# Ppp2r5d (Serine/threonine-protein phosphatase 2A 56 kDa regulatory subunit) in Rattus norvegicus

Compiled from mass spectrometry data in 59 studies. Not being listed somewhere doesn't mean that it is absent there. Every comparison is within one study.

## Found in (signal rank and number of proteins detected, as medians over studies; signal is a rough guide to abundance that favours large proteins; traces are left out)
* heart primordium [no. 700 of 7200 (1 study)]
* primitive heart tube [no. 810 of 7100 (1 study)]
* neurointermediate lobe of pituitary [no. 840 of 7400 (2 studies, 820 to 860)]
* medial prefrontal cortex [no. 670 of 4500 (1 study)]
* cortical neurons [no. 730 of 4700 (1 study)]
* INS-1E cells [no. 1200 of 6300 (2 studies, 1000 to 1300)]
* medial amygdala [no. 1000 of 4500 (1 study)]
* neocortex [no. 890 of 3300 (1 study)]
* frontal cortex [no. 1200 of 5800 (2 studies, 1000 to 1400)]
* INS-1 cells [no. 1200 of 5000 (1 study)]
* hippocampus [no. 1100 of 4400 (9 studies, middle half 960 to 1200)]
* nucleus accumbens [no. 1400 of 5900 (2 studies, 640 to 2100)]
* astrocytes [no. 1100 of 3700 (1 study)]
* cerebellar white matter [no. 1300 of 4900 (1 study)]
* PC12 cells [no. 1300 of 3900 (1 study)]
* cerebellum molecular layer [no. 1500 of 5100 (1 study)]
* brain [no. 1200 of 3000 (4 studies, 1000 to 1500)]
* spinal cord [no. 1800 of 6700 (2 studies, 1100 to 2400)]
* cerebral cortex [no. 1400 of 3900 (1 study)]
* NR8383 cells [no. 1700 of 6000 (1 study)]
* ovary [no. 1200 of 2400 (1 study)]
* cultured neuronal cells [no. 2000 of 6300 (1 study)]
* cardiomyocytes [no. 1400 of 3000 (1 study)]
* right atrium [no. 2000 of 5700 (1 study)]
* cardiac fibroblasts [no. 1400 of 2800 (1 study)]
* RCS cells [no. 1500 of 3400 (1 study)]
* left atrium [no. 2000 of 5600 (1 study)]
* lung [no. 2300 of 7600 (2 studies, 2100 to 2600)]
* thymus [no. 1700 of 3800 (1 study)]
* submandibular gland [no. 2000 of 4700 (1 study)]
* left ventricle [no. 2200 of 5400 (1 study)]
* right ventricle [no. 2200 of 5300 (1 study)]
* heart [no. 2500 of 6400 (3 studies, 2200 to 3200)]
* bone marrow mesenchymal stromal cells [no. 2700 of 7300 (1 study)]
* heart left ventricle [no. 1900 of 3300 (4 studies, 1500 to 2400)]
* cardiomyocyte-neuron co-culture [no. 1700 of 2500 (1 study)]
* prostate [no. 2100 of 3900 (1 study)]
* liver [no. 2300 of 3900 (6 studies, 1100 to 2600)]
* trigeminal ganglion [no. 2600 of 4800 (1 study)]
* kidney [no. 3300 of 7600 (2 studies, 3000 to 3700)]
* testis [no. 3400 of 5600 (1 study)]

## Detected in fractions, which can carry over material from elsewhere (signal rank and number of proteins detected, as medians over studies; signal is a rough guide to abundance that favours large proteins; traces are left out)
* INS-1E cells, cytoplasm [no. 790 of 6800 (1 study)]
* frontal cortex, synaptosomes [no. 1200 of 6700 (1 study)]
* hippocampus, synaptoneurosomes [no. 970 of 3800 (1 study)]
* INS-1E cells, nucleus [no. 2100 of 9300 (1 study)]

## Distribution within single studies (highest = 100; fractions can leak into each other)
* fractions of INS-1E cells: cytoplasm 100, whole 44, nucleus 27, membranes 6

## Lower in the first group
* angiotumoroid (tumor cells plus microvascular fragments) vs tumor cell spheroid [angiotumoroids of primary rat breast tumor cells co-cultured with adipose-derived microvascular fragments in low-attachment culture vs spheroids of primary rat breast tumor cells grown in low-attachment culture]: 1.6x (n=4)

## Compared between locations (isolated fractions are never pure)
* cytoplasm vs total lysate [Rattus norvegicus INS-1E cells]: 1.8x higher (n=3)
* membrane fraction vs total lysate [Rattus norvegicus INS-1E cells]: 8.3x lower (n=3)
* nucleus vs total lysate [Rattus norvegicus INS-1E cells]: 1.7x lower (n=3)
* lung vs kidney [Rattus norvegicus]: 1.7x higher (n=4)

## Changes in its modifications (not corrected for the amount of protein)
* S566 phosphorylation (F1MAA3): hyperosmotic stress vs untreated [differentiated rat L6 myotubes]: 2.2x higher (n=3)